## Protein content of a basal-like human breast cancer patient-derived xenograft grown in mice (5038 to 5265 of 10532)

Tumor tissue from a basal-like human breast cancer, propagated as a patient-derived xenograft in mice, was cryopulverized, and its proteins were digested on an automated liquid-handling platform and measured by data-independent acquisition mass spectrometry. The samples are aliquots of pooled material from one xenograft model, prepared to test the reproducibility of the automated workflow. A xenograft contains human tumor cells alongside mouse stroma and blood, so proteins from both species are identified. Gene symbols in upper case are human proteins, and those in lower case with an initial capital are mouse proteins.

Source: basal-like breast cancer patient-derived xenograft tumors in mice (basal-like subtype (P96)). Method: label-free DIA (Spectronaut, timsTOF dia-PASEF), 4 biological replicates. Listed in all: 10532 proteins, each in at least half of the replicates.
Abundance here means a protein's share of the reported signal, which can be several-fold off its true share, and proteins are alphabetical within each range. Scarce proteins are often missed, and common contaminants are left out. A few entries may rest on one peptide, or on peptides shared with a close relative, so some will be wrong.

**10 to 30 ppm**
* AAMP, Angio-associated migratory cell protein from Homo sapiens
* ABCB8, Mitochondrial potassium channel ATP-binding subunit from Homo sapiens
* ACSF3, Malonate--CoA ligase ACSF3, mitochondrial from Homo sapiens
* Actn4, Alpha-actinin-4 from Mus musculus
* Actr3, Actin-related protein 3 from Mus musculus
* AKR1B1, Aldo-keto reductase family 1 member B1 from Homo sapiens
* Akr1b8, Aldose reductase-related protein 2 from Mus musculus
* AKT2, RAC-beta serine/threonine-protein kinase from Homo sapiens
* ANKRD50, Ankyrin repeat domain-containing protein 50 from Homo sapiens
* Anxa11, Annexin A11 from Mus musculus
* Aoc3, Amine oxidase [copper-containing] 3 from Mus musculus
* Ap2a2, AP-2 complex subunit alpha-2 from Mus musculus
* Apip, Methylthioribulose-1-phosphate dehydratase from Mus musculus
* Apob, Apolipoprotein B-100 from Mus musculus
* ARHGAP21, Rho GTPase-activating protein 21 from Homo sapiens
* ARID2, AT-rich interactive domain-containing protein 2 from Homo sapiens
* Arl3, ADP-ribosylation factor-like protein 3 from Mus musculus
* ARL6IP4, ADP-ribosylation factor-like protein 6-interacting protein 4 from Homo sapiens
* ATAD2B, ATPase family AAA domain-containing protein 2B from Homo sapiens
* ATF7IP, Activating transcription factor 7-interacting protein 1 from Homo sapiens
* B4galt1, Beta-1,4-galactosyltransferase 1 from Mus musculus
* BAD, Bcl2-associated agonist of cell death from Homo sapiens
* Banf1, Barrier-to-autointegration factor from Mus musculus
* BCAS3, BCAS3 microtubule associated cell migration factor from Homo sapiens
* Brap, BRCA1-associated protein from Mus musculus
* BUD13, BUD13 homolog from Homo sapiens
* C19orf47, Uncharacterized protein C19orf47 from Homo sapiens
* C5orf22, UPF0489 protein C5orf22 from Homo sapiens
* Cavin3, Caveolae-associated protein 3 from Mus musculus
* Cct8, T-complex protein 1 subunit theta from Mus musculus
* Cd109, CD109 antigen from Mus musculus
* Cd68, Macrosialin from Mus musculus
* CDCP1, CUB domain-containing protein 1 from Homo sapiens
* CHD2, Chromodomain-helicase-DNA-binding protein 2 from Homo sapiens
* CHKA, Choline kinase alpha from Homo sapiens
* CLCN7, H(+)/Cl(-) exchange transporter 7 from Homo sapiens
* Cltc, Clathrin heavy chain 1 from Mus musculus
* Col5a1, Collagen alpha-1(V) chain from Mus musculus
* Col5a2, Collagen alpha-2(V) chain from Mus musculus
* COL6A1, Collagen alpha-1(VI) chain from Homo sapiens
* Commd10, COMM domain-containing protein 10 from Mus musculus
* COQ8B, Atypical kinase COQ8B, mitochondrial from Homo sapiens
* Cox4i1, Cytochrome c oxidase subunit 4 isoform 1, mitochondrial from Mus musculus
* Cox7a2, Cytochrome c oxidase subunit 7A2, mitochondrial from Mus musculus
* COX8A, Cytochrome c oxidase subunit 8A, mitochondrial from Homo sapiens
* CPNE2, Copine-2 from Homo sapiens
* CRELD2, Protein disulfide isomerase CRELD2 from Homo sapiens
* CSNK1G1, Casein kinase I isoform gamma-1 from Homo sapiens
* CT45A6/CT45A5/CT45A7/…, Cancer/testis antigen family 45 member A6 from Homo sapiens
* Ctnnd1, Catenin delta-1 from Mus musculus
* Ctss, Cathepsin S from Mus musculus
* DAAM1, Disheveled-associated activator of morphogenesis 1 from Homo sapiens
* Dbnl, Drebrin-like protein from Mus musculus
* Dbt, Lipoamide acyltransferase component of branched-chain alpha-keto acid dehydrogenase complex, mitochondrial from Mus musculus
* DCAF6, DDB1- and CUL4-associated factor 6 from Homo sapiens
* DDX28, Probable ATP-dependent RNA helicase DDX28 from Homo sapiens
* DNMT3B, DNA (cytosine-5)-methyltransferase 3B from Homo sapiens
* Eif2a, Eukaryotic translation initiation factor 2A from Mus musculus
* EIF2AK4, eIF-2-alpha kinase GCN2 from Homo sapiens
* ELP5, Elongator complex protein 5 from Homo sapiens
* ELP6, Elongator complex protein 6 from Homo sapiens
* Emilin2, EMILIN-2 from Mus musculus
* EPHB4, Ephrin type-B receptor 4 from Homo sapiens
* EPM2AIP1, EPM2A-interacting protein 1 from Homo sapiens
* EPS8L1, Epidermal growth factor receptor kinase substrate 8-like protein 1 from Homo sapiens
* ERAL1, GTPase Era, mitochondrial from Homo sapiens
* Ethe1, Persulfide dioxygenase ETHE1, mitochondrial from Mus musculus
* EZH2, Histone-lysine N-methyltransferase EZH2 from Homo sapiens
* F10, Coagulation factor X from Mus musculus
* Fabp3, Fatty acid-binding protein, heart from Mus musculus
* FASTKD3, FAST kinase domain-containing protein 3, mitochondrial from Homo sapiens
* Fblim1, Filamin-binding LIM protein 1 from Mus musculus
* Fdps, Farnesyl pyrophosphate synthase from Mus musculus
* FECH, Ferrochelatase, mitochondrial from Homo sapiens
* FLVCR1, Choline/ethanolamine transporter FLVCR1 from Homo sapiens
* FOXK2, Forkhead box protein K2 from Homo sapiens
* FUCA2, Plasma alpha-L-fucosidase from Homo sapiens
* FYCO1, FYVE and coiled-coil domain-containing protein 1 from Homo sapiens
* GAB1, GRB2-associated-binding protein 1 from Homo sapiens
* GALNS, N-acetylgalactosamine-6-sulfatase from Homo sapiens
* GCFC2, Intron Large complex component GCFC2 from Homo sapiens
* Gemin2, Gem-associated protein 2 from Mus musculus
* GEMIN8, Gem-associated protein 8 from Homo sapiens
* GFM2, Ribosome-releasing factor 2, mitochondrial from Homo sapiens
* GHDC, GH3 domain-containing protein from Homo sapiens
* GMEB2, Glucocorticoid modulatory element-binding protein 2 from Homo sapiens
* Gnpda1, Glucosamine-6-phosphate deaminase 1 from Mus musculus
* GON4L, GON-4-like protein from Homo sapiens
* GPAT3, Glycerol-3-phosphate acyltransferase 3 from Homo sapiens
* GPATCH11, G patch domain-containing protein 11 from Homo sapiens
* GTF2B, Transcription initiation factor IIB from Homo sapiens
* H1-3, Histone H1.3 from Homo sapiens
* HCFC2, Host cell factor 2 from Homo sapiens
* HMG20B, SWI/SNF-related matrix-associated actin-dependent regulator of chromatin subfamily E member 1-related from Homo sapiens
* Hnrnpul2, Heterogeneous nuclear ribonucleoprotein U-like protein 2 from Mus musculus
* Ide, Insulin-degrading enzyme from Mus musculus
* Ifi202, Interferon-activable protein 202 from Mus musculus
* IFT25, Intraflagellar transport protein 25 homolog from Homo sapiens
* IGSF8, Immunoglobulin superfamily member 8 from Homo sapiens
* INTS14, Integrator complex subunit 14 from Homo sapiens
* INTS4, Integrator complex subunit 4 from Homo sapiens
* INTS7, Integrator complex subunit 7 from Homo sapiens
* ITCH, E3 ubiquitin-protein ligase Itchy homolog from Homo sapiens
* Itsn1, Intersectin-1 from Mus musculus
* JMJD6, Bifunctional arginine demethylase and lysyl-hydroxylase JMJD6 from Homo sapiens
* KCNN4, Intermediate conductance calcium-activated potassium channel protein 4 from Homo sapiens
* KDSR, 3-ketodihydrosphingosine reductase from Homo sapiens
* KEAP1, Kelch-like ECH-associated protein 1 from Homo sapiens
* KIAA0319L, Dyslexia-associated protein KIAA0319-like protein from Homo sapiens
* KIF1B, Kinesin-like protein KIF1B from Homo sapiens
* LPGAT1, Acyl-CoA:lysophosphatidylglycerol acyltransferase 1 from Homo sapiens
* LRRFIP2, Leucine-rich repeat flightless-interacting protein 2 from Homo sapiens
* Lypla1, Acyl-protein thioesterase 1 from Mus musculus
* M6PR, Cation-dependent mannose-6-phosphate receptor from Homo sapiens
* MAP2K7, Dual specificity mitogen-activated protein kinase kinase 7 from Homo sapiens
* Mdp1, Magnesium-dependent phosphatase 1 from Mus musculus
* Me2, NAD-dependent malic enzyme, mitochondrial from Mus musculus
* Mesd, LRP chaperone MESD from Mus musculus
* MEX3D, RNA-binding protein MEX3D from Homo sapiens
* Mfge8, Lactadherin from Mus musculus
* MIDEAS, Mitotic deacetylase-associated SANT domain protein from Homo sapiens
* MLKL, Mixed lineage kinase domain-like protein from Homo sapiens
* Mmrn2, Multimerin-2 from Mus musculus
* MPHOSPH6, M-phase phosphoprotein 6 from Homo sapiens
* MTG2, Mitochondrial ribosome-associated GTPase 2 from Homo sapiens
* Mtmr6, Phosphatidylinositol-3,5-bisphosphate 3-phosphatase MTMR6 from Mus musculus
* Mtr, Methionine synthase from Mus musculus
* MYADM, Myeloid-associated differentiation marker from Homo sapiens
* Myof, Myoferlin from Mus musculus
* N4BP1, NEDD4-binding protein 1 from Homo sapiens
* NCOA6, Nuclear receptor coactivator 6 from Homo sapiens
* NDE1, Nuclear distribution protein nudE homolog 1 from Homo sapiens
* NDUFA3, NADH dehydrogenase [ubiquinone] 1 alpha subcomplex subunit 3 from Homo sapiens
* NDUFAF6, NADH dehydrogenase (ubiquinone) complex I, assembly factor 6 from Homo sapiens
* Ndufs3, NADH dehydrogenase [ubiquinone] iron-sulfur protein 3, mitochondrial from Mus musculus
* NEDD4L, E3 ubiquitin-protein ligase NEDD4-like from Homo sapiens
* Nfib, Nuclear factor 1 B-type from Mus musculus
* Nmt1, Glycylpeptide N-tetradecanoyltransferase 1 from Mus musculus
* Nomo1, BOS complex subunit NOMO1 from Mus musculus
* NOS1AP, Carboxyl-terminal PDZ ligand of neuronal nitric oxide synthase protein from Homo sapiens
* Nt5c, 5'(3')-deoxyribonucleotidase, cytosolic type from Mus musculus
* NTAN1, Protein N-terminal asparagine amidohydrolase from Homo sapiens
* Ogdh, 2-oxoglutarate dehydrogenase complex component E1 from Mus musculus
* OGFOD1, Prolyl 3-hydroxylase OGFOD1 from Homo sapiens
* ORC2, Origin recognition complex subunit 2 from Homo sapiens
* PACS2, Phosphofurin acidic cluster sorting protein 2 from Homo sapiens
* PALM, Paralemmin-1 from Homo sapiens
* PANK2, Pantothenate kinase 2, mitochondrial from Homo sapiens
* PAWR, PRKC apoptosis WT1 regulator protein from Homo sapiens
* PDCD7, Programmed cell death protein 7 from Homo sapiens
* Pdia5, Protein disulfide-isomerase A5 from Mus musculus
* Pdlim3, PDZ and LIM domain protein 3 from Mus musculus
* Pfkl, ATP-dependent 6-phosphofructokinase, liver type from Mus musculus
* Pgp, Glycerol-3-phosphate phosphatase from Mus musculus
* PHC2, Polyhomeotic-like protein 2 from Homo sapiens
* PIK3C2B, Phosphatidylinositol 4-phosphate 3-kinase C2 domain-containing subunit beta from Homo sapiens
* PIP4K2A, Phosphatidylinositol 5-phosphate 4-kinase type-2 alpha from Homo sapiens
* PKP2, Plakophilin-2 from Homo sapiens
* PLCG1, 1-phosphatidylinositol 4,5-bisphosphate phosphodiesterase gamma-1 from Homo sapiens
* POLG, DNA polymerase subunit gamma-1 from Homo sapiens
* POLR1D, DNA-directed RNA polymerases I and III subunit RPAC2 from Homo sapiens
* PPCDC, Phosphopantothenoylcysteine decarboxylase from Homo sapiens
* PPP1R21, Protein phosphatase 1 regulatory subunit 21 from Homo sapiens
* Prdx4, Peroxiredoxin-4 from Mus musculus
* PRKAA2, 5'-AMP-activated protein kinase catalytic subunit alpha-2 from Homo sapiens
* PRKAB2, 5'-AMP-activated protein kinase subunit beta-2 from Homo sapiens
* Prpf40a, Pre-mRNA-processing factor 40 homolog A from Mus musculus
* Prrc1, Protein PRRC1 from Mus musculus
* PRSS23, Serine protease 23 from Homo sapiens
* Psmb4, Proteasome subunit beta type-4 from Mus musculus
* PSME3IP1, PSME3-interacting protein from Homo sapiens
* Psmf1, Proteasome inhibitor PI31 subunit from Mus musculus
* PTK6, Protein-tyrosine kinase 6 from Homo sapiens
* PTPRK, Receptor-type tyrosine-protein phosphatase kappa from Homo sapiens
* PTRH1, Peptidyl-tRNA hydrolase from Homo sapiens
* QPCTL, Glutaminyl-peptide cyclotransferase-like protein from Homo sapiens
* RAB12, Ras-related protein Rab-12 from Homo sapiens
* Rbm33, RNA-binding protein 33 from Mus musculus
* RMC1, Regulator of MON1-CCZ1 complex from Homo sapiens
* Rnf114, E3 ubiquitin-protein ligase RNF114 from Mus musculus
* RPL22L1, Ribosomal protein eL22-like from Homo sapiens
* RPS6KA4, Ribosomal protein S6 kinase alpha-4 from Homo sapiens
* RPS6KA5, Ribosomal protein S6 kinase alpha-5 from Homo sapiens
* RRN3, RNA polymerase I-specific transcription initiation factor RRN3 from Homo sapiens
* RSBN1, Lysine-specific demethylase 9 from Homo sapiens
* Scpep1, Retinoid-inducible serine carboxypeptidase from Mus musculus
* Sdf4, 45 kDa calcium-binding protein from Mus musculus
* Septin9, Septin-9 from Mus musculus
* SETD3, Actin-histidine N-methyltransferase from Homo sapiens
* Shtn1, Shootin-1 from Mus musculus
* SIPA1L1, Signal-induced proliferation-associated 1-like protein 1 from Homo sapiens
* SLC35B2, Adenosine 3'-phospho 5'-phosphosulfate transporter 1 from Homo sapiens
* SLC39A11, Zinc transporter ZIP11 from Homo sapiens
* Snca, Alpha-synuclein from Mus musculus
* SPATS2, Spermatogenesis-associated serine-rich protein 2 from Homo sapiens
* SRA1, Steroid receptor RNA activator 1 from Homo sapiens
* TAF6, Transcription initiation factor TFIID subunit 6 from Homo sapiens
* Tars1, Threonine--tRNA ligase 1, cytoplasmic from Mus musculus
* TDRD1, Tudor domain-containing protein 1 from Homo sapiens
* TEX264, Testis-expressed protein 264 from Homo sapiens
* THADA, tRNA (32-2'-O)-methyltransferase regulator THADA from Homo sapiens
* TMEM177, Transmembrane protein 177 from Homo sapiens
* TMF1, TATA element modulatory factor from Homo sapiens
* TOMM20, Mitochondrial import receptor subunit TOM20 homolog from Homo sapiens
* Tor1aip1, Torsin-1A-interacting protein 1 from Mus musculus
* TPPP3, Tubulin polymerization-promoting protein family member 3 from Homo sapiens
* TRIP10, Cdc42-interacting protein 4 from Homo sapiens
* TRIP4, Activating signal cointegrator 1 from Homo sapiens
* Trir, Telomerase RNA component interacting RNase from Mus musculus
* TRPM4, Transient receptor potential cation channel subfamily M member 4 from Homo sapiens
* TSKU, Tsukushi from Homo sapiens
* Uba6, Ubiquitin-like modifier-activating enzyme 6 from Mus musculus
* UBQLN1, Ubiquilin-1 from Homo sapiens
* Ugp2, UTP--glucose-1-phosphate uridylyltransferase from Mus musculus
* UGT8, 2-hydroxyacylsphingosine 1-beta-galactosyltransferase from Homo sapiens
* USP38, Ubiquitin carboxyl-terminal hydrolase 38 from Homo sapiens
* VARS2, Valine--tRNA ligase, mitochondrial from Homo sapiens
* Vasp, Vasodilator-stimulated phosphoprotein from Mus musculus
* VPS37A, Vacuolar protein sorting-associated protein 37A from Homo sapiens
* VRK3, Serine/threonine-protein kinase VRK3 from Homo sapiens
* WASHC2C, WASH complex subunit 2C from Homo sapiens
* WDHD1, WD repeat and HMG-box DNA-binding protein 1 from Homo sapiens
* WDR6, tRNA (34-2'-O)-methyltransferase regulator WDR6 from Homo sapiens
* XRCC4, DNA repair protein XRCC4 from Homo sapiens
* YIPF5, Protein YIPF5 from Homo sapiens
* ZFPL1, Zinc finger protein-like 1 from Homo sapiens
* ZFYVE1, Zinc finger FYVE domain-containing protein 1 from Homo sapiens
* ZKSCAN1, Zinc finger protein with KRAB and SCAN domains 1 from Homo sapiens